== PC O-16:0_24:4 ==

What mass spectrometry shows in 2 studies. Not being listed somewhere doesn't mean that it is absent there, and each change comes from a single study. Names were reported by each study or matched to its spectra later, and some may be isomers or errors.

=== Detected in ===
MIA PaCa-2 cells (Homo sapiens) [1 study]
PANC-1 cells (Homo sapiens) [1 study]
testis (Mus musculus) [1 study]

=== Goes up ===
Fads2 knockout vs wild type, in testis of 8-10 week old male C57BL/6J mice: 1.5-fold (n=3)